Plasma TCA cycle metabolites in rats given bacitracin and streptomycin on a normal diet

Rats on a normal diet received bacitracin and streptomycin in their drinking water during the last 10 days of a three-week feeding period, and were compared with rats on the same diet without antibiotics. These poorly absorbed antibiotics act mainly within the gut and deplete much of the intestinal microbiota. Plasma from cardiac puncture was analysed by targeted GC-MS for lactate, TCA cycle intermediates, glutamate and aspartate.

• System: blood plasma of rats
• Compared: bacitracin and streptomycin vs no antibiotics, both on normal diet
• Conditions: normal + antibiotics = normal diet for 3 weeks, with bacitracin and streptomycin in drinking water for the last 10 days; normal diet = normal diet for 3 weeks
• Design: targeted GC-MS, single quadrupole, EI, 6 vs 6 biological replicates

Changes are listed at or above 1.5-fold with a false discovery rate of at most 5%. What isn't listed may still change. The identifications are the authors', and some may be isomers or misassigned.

Of 12 compounds tested, none was higher and 7 lower in “normal + antibiotics” than in “normal diet”.

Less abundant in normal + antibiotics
• cis-Aconitic acid  1.9x, 5/6 agree
• Glutamic acid  1.8x, 6/6 agree
• Succinic acid  1.6x, 5/6 agree
• Aspartic acid  1.6x, 6/6 agree
• Malic acid  1.6x, 6/6 agree
• Fumaric acid  1.5x, 6/6 agree
• Lactic acid  1.5x, 6/6 agree

The lower analytes are lactate, glutamate, aspartate and the later TCA cycle intermediates succinate, fumarate and malate, along with cis-aconitate. Gut bacteria produce and exchange several of these organic acids with the host, but plasma lactate is also sensitive to how blood is drawn and handled.